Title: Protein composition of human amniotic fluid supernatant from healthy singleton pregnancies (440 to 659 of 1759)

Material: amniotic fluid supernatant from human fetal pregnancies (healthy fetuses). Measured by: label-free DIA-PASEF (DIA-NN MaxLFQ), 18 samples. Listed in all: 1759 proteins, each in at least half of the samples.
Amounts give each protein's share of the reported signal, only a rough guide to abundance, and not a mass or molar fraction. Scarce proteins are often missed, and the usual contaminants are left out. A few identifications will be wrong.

Immunoglobulin lambda variable 3-25 (IGLV3-25/IGLV3-27): 0.016%; Programmed cell death 6-interacting protein (PDCD6IP): 0.016%; ADP-ribosyl cyclase/cyclic ADP-ribose hydrolase 2 (BST1): 0.016%; Pyruvate kinase PKM (PKM): 0.016%; Peptidyl-prolyl cis-trans isomerase B (PPIB): 0.016%; CD2-associated protein (CD2AP): 0.016%; C-type lectin domain family 11 member A (CLEC11A): 0.016%; Serine protease inhibitor Kazal-type 1 (SPINK1): 0.016%; Reticulocalbin-1 (RCN1): 0.016%; Stanniocalcin-2 (STC2): 0.016%; Heat shock protein HSP 90-alpha (HSP90AA1): 0.016%; Prelamin-A/C (LMNA): 0.016%; Histone H2A type 1-B/E (H2AC4/H2AC11/H2AC7/…): 0.016%; Complement C1s subcomponent (C1S): 0.016%; Di-N-acetylchitobiase (CTBS): 0.016%; Serine protease HTRA1 (HTRA1): 0.016%; CD109 antigen (CD109): 0.016%; Sorcin (SRI): 0.016%; Receptor-type tyrosine-protein phosphatase gamma (PTPRG): 0.016%; Lactotransferrin (LTF): 0.016%; Cellular retinoic acid-binding protein 2 (CRABP2): 0.016%, found in 17 of 18; Desmoplakin (DSP): 0.015%; Neprilysin (MME): 0.015%.
Protein disulfide-isomerase A3 (PDIA3): 0.015%; Complement C1q subcomponent subunit C (C1QC): 0.015%; Periplakin (PPL): 0.015%; Leukocyte elastase inhibitor (SERPINB1): 0.015%; Disintegrin and metalloproteinase domain-containing protein 12 (ADAM12): 0.015%; Pregnancy-specific beta-1-glycoprotein 3 (PSG3): 0.015%; Cathepsin Z (CTSZ): 0.015%; Amyloid-beta precursor protein (APP): 0.015%; Procollagen-lysine,2-oxoglutarate 5-dioxygenase 1 (PLOD1): 0.015%; Peptidyl-glycine alpha-amidating monooxygenase (PAM): 0.015%; Immunoglobulin lambda variable 1-51 (IGLV1-51): 0.015%; Adapter SH3BGRL (SH3BGRL): 0.015%; Rab GDP dissociation inhibitor beta (GDI2): 0.015%; Immunoglobulin heavy variable 3-49 (IGHV3-49): 0.015%; Collagen alpha-1(XIV) chain (COL14A1): 0.015%; Hepatocyte growth factor-like protein (MST1): 0.014%; Glutamate carboxypeptidase 2 (FOLH1): 0.014%, found in 17 of 18; Epsilon-sarcoglycan (SGCE): 0.014%; 5'-nucleotidase (NT5E): 0.014%; CD166 antigen (ALCAM): 0.014%; Spondin-1 (SPON1): 0.014%; Macrophage-capping protein (CAPG): 0.014%; Secreted frizzled-related protein 3 (FRZB): 0.014%.
Immunoglobulin heavy constant mu (IGHM): 0.014%; Cadherin-5 (CDH5): 0.014%; Nucleobindin-1 (NUCB1): 0.014%; ADP-ribosylation factor 6 (ARF6): 0.014%, found in 17 of 18; Immunoglobulin kappa variable 2D-29 (IGKV2D-29/IGKV2-29): 0.013%; Carboxypeptidase N subunit 2 (CPN2): 0.013%; Serpin B13 (SERPINB13): 0.013%; Amino acid transporter heavy chain SLC3A2 (SLC3A2): 0.013%; Osteomodulin (OMD): 0.013%; Signal peptide, CUB and EGF-like domain-containing protein 1 (SCUBE1): 0.013%; Immunoglobulin heavy variable 2-26 (IGHV2-26): 0.013%, found in 17 of 18; Heat shock protein HSP 90-beta (HSP90AB1): 0.013%; Coagulation factor XIII B chain (F13B): 0.013%; Secretoglobin family 3A member 2 (SCGB3A2): 0.013%, found in 17 of 18; Immunoglobulin lambda variable 3-21 (IGLV3-21): 0.013%, found in 17 of 18; Coagulation factor IX (F9): 0.013%; Collagen alpha-1(XVIII) chain (COL18A1): 0.013%; Inter-alpha-trypsin inhibitor heavy chain H5 (ITIH5): 0.013%; Chloride intracellular channel protein 1 (CLIC1): 0.013%; Intercellular adhesion molecule 2 (ICAM2): 0.013%; Protein S100-A6 (S100A6): 0.013%; 14-3-3 protein gamma (YWHAG): 0.013%; Protein-glutamine gamma-glutamyltransferase 2 (TGM2): 0.013%.
Low affinity immunoglobulin gamma Fc region receptor III-A (FCGR3A): 0.013%; Gastrokine-1 (GKN1): 0.013%; Plastin-3 (PLS3): 0.013%; Secreted and transmembrane protein 1 (SECTM1): 0.013%; Glucosidase 2 subunit beta (PRKCSH): 0.012%; Pulmonary surfactant-associated protein D (SFTPD): 0.012%, found in 17 of 18; ADP-ribosylation factor 3 (ARF3/ARF1): 0.012%; Bone morphogenetic protein 1 (BMP1): 0.012%; Microtubule-actin cross-linking factor 1, isoforms 1/2/3/4/5 (MACF1): 0.012%, found in 15 of 18; Tumor necrosis factor receptor superfamily member 16 (NGFR): 0.012%; Caspase recruitment domain-containing protein 9 (CARD9): 0.012%; Aldehyde dehydrogenase 1A1 (ALDH1A1): 0.012%; Elongation factor 1-alpha 1 (EEF1A1/EEF1A1P5): 0.012%; Nuclear transport factor 2 (NUTF2): 0.012%; Cytokine-like protein 1 (CYTL1): 0.012%; Haptoglobin-related protein (HPR): 0.012%; Calumenin (CALU): 0.012%; Pancreatic adenocarcinoma up-regulated factor (ZG16B): 0.012%; Bile salt-activated lipase (CEL): 0.012%; Vitamin K-dependent protein Z (PROZ): 0.012%; Microfibrillar-associated protein 2 (MFAP2): 0.012%; Leukotriene A-4 hydrolase (LTA4H): 0.012%; Olfactomedin-4 (OLFM4): 0.012%.
CD320 antigen (CD320): 0.012%; ICOS ligand (ICOSLG): 0.012%; Growth/differentiation factor 15 (GDF15): 0.012%; Cadherin-related family member 2 (CDHR2): 0.012%; Folate receptor alpha (FOLR1): 0.012%; Probable non-functional immunoglobulin heavy variable 3-38 (IGHV3-38): 0.012%, found in 17 of 18; Platelet basic protein (PPBP): 0.011%; Apolipoprotein L1 (APOL1): 0.011%; Coagulation factor XIII A chain (F13A1): 0.011%; Inter-alpha-trypsin inhibitor heavy chain H3 (ITIH3): 0.011%; FRAS1-related extracellular matrix protein 2 (FREM2): 0.011%; Cofilin-1 (CFL1): 0.011%; Transgelin-2 (TAGLN2): 0.011%; Glucose-6-phosphate isomerase (GPI): 0.011%; Alpha-mannosidase 2 (MAN2A1): 0.011%; Beta-Ala-His dipeptidase (CNDP1): 0.011%; Hsc70-interacting protein (ST13): 0.011%; Tubulin beta chain (TUBB/TUBB4B): 0.011%; Immunoglobulin lambda variable 4-69 (IGLV4-69): 0.011%, found in 17 of 18; Syntenin-1 (SDCBP): 0.011%; Chordin-like protein 2 (CHRDL2): 0.011%; C-C motif chemokine 14 (CCL14): 0.011%; F-actin-capping protein subunit beta (CAPZB): 0.011%.
Epidermal growth factor receptor kinase substrate 8-like protein 2 (EPS8L2): 0.011%; Prion-like protein doppel (PRND): 0.011%; Papilin (PAPLN): 0.011%; Adenylosuccinate synthetase isozyme 2 (ADSS2): 0.011%, found in 17 of 18; V-type proton ATPase subunit S1 (ATP6AP1): 0.011%; Peptidyl-prolyl cis-trans isomerase A (PPIA): 0.011%; Chymotrypsin-C (CTRC): 0.011%, found in 17 of 18; Tropomyosin alpha-1 chain (TPM1): 0.011%; Pregnancy-specific beta-1-glycoprotein 1 (PSG1): 0.011%; Vacuolar protein sorting-associated protein 4B (VPS4B): 0.011%; Fascin (FSCN1): 0.011%; Apolipoprotein B-100 (APOB): 0.011%; Collagen alpha-1(XI) chain (COL11A1): 0.01%; Antileukoproteinase (SLPI): 0.01%; 14-3-3 protein epsilon (YWHAE): 0.01%; Neuropilin-2 (NRP2): 0.01%; Xaa-Pro dipeptidase (PEPD): 0.01%; Laminin subunit gamma-2 (LAMC2): 0.01%; Hemoglobin subunit delta (HBD): 0.01%, found in 17 of 18; Hemicentin-1 (HMCN1): 0.01%; Adenylyl cyclase-associated protein 1 (CAP1): 0.01%; Microfibrillar-associated protein 5 (MFAP5): 0.01%; Matrilin-2 (MATN2): 0.01%.
Immunoglobulin kappa variable 1-39 (IGKV1-39/IGKV1D-39): 0.01%; Butyrophilin subfamily 2 member A1 (BTN2A1/BTN2A2): 0.01%; Ribonuclease T2 (RNASET2): 0.01%; Heat shock 70 kDa protein 1A (HSPA1A/HSPA1B): 0.01%; Filamin-B (FLNB): 0.01%; Chloride intracellular channel protein 3 (CLIC3): 0.01%; Fibrillin-2 (FBN2): 0.01%; Myeloblastin (PRTN3): 0.01%, found in 17 of 18; Immunoglobulin heavy constant delta (IGHD): 0.0099%; Plasma alpha-L-fucosidase (FUCA2): 0.0099%; Matrix metalloproteinase-14 (MMP14): 0.0098%; Transitional endoplasmic reticulum ATPase (VCP): 0.0098%; Asialoglycoprotein receptor 2 (ASGR2): 0.0098%; Peroxidasin homolog (PXDN): 0.0098%; L-selectin (SELL): 0.0098%; Cadherin-6 (CDH6): 0.0098%; Cadherin-2 (CDH2): 0.0098%; IST1 homolog (IST1): 0.0097%; Immunoglobulin lambda variable 3-10 (IGLV3-10): 0.0097%, found in 17 of 18; Matrix-remodeling-associated protein 5 (MXRA5): 0.0097%; Carboxypeptidase Q (CPQ): 0.0097%; Dermatopontin (DPT): 0.0097%, found in 16 of 18; Glutamate receptor ionotropic, NMDA 2B (GRIN2B): 0.0097%, found in 14 of 18.
Renin (REN): 0.0096%; Matrilin-3 (MATN3): 0.0095%; Angiopoietin-related protein 1 (ANGPTL1): 0.0095%; Puromycin-sensitive aminopeptidase (NPEPPS): 0.0095%; Immunoglobulin kappa variable 1-27 (IGKV1-27): 0.0095%; Calpain-1 catalytic subunit (CAPN1): 0.0094%; 14-3-3 protein beta/alpha (YWHAB/YWHAG): 0.0094%; Protein CutA (CUTA): 0.0094%; Cartilage intermediate layer protein 2 (CILP2): 0.0094%; Cell division control protein 42 homolog (CDC42): 0.0094%; Methanethiol oxidase (SELENBP1): 0.0094%; Adipocyte enhancer-binding protein 1 (AEBP1): 0.0094%; Rho-related GTP-binding protein RhoC (RHOC/RHOA): 0.0093%; Matrix remodeling-associated protein 8 (MXRA8): 0.0093%; CD9 antigen (CD9): 0.0093%; Ephrin-B1 (EFNB1): 0.0093%; Ly6/PLAUR domain-containing protein 3 (LYPD3): 0.0092%; Roundabout homolog 4 (ROBO4): 0.0092%; Biglycan (BGN): 0.0092%; Calcyphosin (CAPS): 0.0092%; Pancreatic alpha-amylase (AMY2A/AMY1B/AMY1C/…): 0.0092%; Myeloid-derived growth factor (MYDGF): 0.0091%; Elongation factor 2 (EEF2): 0.0091%.
Glutaminyl-peptide cyclotransferase (QPCT): 0.0091%; Protein Niban 2 (NIBAN2): 0.0091%; Desmoglein-3 (DSG3): 0.0091%; Integral membrane protein 2B (ITM2B): 0.009%; UV excision repair protein RAD23 homolog B (RAD23B): 0.009%; Vinculin (VCL): 0.009%; Alpha-1,3-mannosyl-glycoprotein 2-beta-N-acetylglucosaminyltransferase (MGAT1): 0.009%; Glypican-1 (GPC1): 0.0089%; Plexin-B2 (PLXNB2): 0.0089%; Laminin subunit alpha-5 (LAMA5): 0.0089%; Myosin light polypeptide 6 (MYL6): 0.0089%; Myosin-9 (MYH9): 0.0088%; Ephrin-A1 (EFNA1): 0.0088%; Phosphatidylethanolamine-binding protein 1 (PEBP1): 0.0088%; Lactadherin (MFGE8): 0.0088%; Secreted frizzled-related protein 1 (SFRP1): 0.0088%; Plexin domain-containing protein 2 (PLXDC2): 0.0087%; Gamma-glutamylcyclotransferase (GGCT): 0.0087%; Immunoglobulin kappa variable 1D-8 (IGKV1D-8): 0.0085%; Protein FAM171A1 (FAM171A1): 0.0085%; Adhesion G-protein coupled receptor G6 (ADGRG6): 0.0084%; Phosphoglycerate mutase 1 (PGAM1): 0.0084%; Immunoglobulin heavy variable 1-69 (IGHV1-69): 0.0084%.
Guanine nucleotide-binding protein G(I)/G(S)/G(T) subunit beta-1 (GNB1/GNB2): 0.0084%; Proteasome activator complex subunit 1 (PSME1): 0.0084%; Ubiquitin-conjugating enzyme E2 D3 (UBE2D3/UBE2D2): 0.0084%; Peroxiredoxin-2 (PRDX2): 0.0084%; Ubiquitin-conjugating enzyme E2 N (UBE2N): 0.0084%; Protein disulfide-isomerase A4 (PDIA4): 0.0083%; Maltase-glucoamylase (MGAM/MGAM2): 0.0083%; C-type mannose receptor 2 (MRC2): 0.0083%; Nectin-4 (NECTIN4): 0.0082%; Junction plakoglobin (JUP): 0.0082%; Collagen alpha-1(II) chain (COL2A1): 0.0081%; Neuropilin-1 (NRP1): 0.0081%; Filamin-A (FLNA): 0.0081%.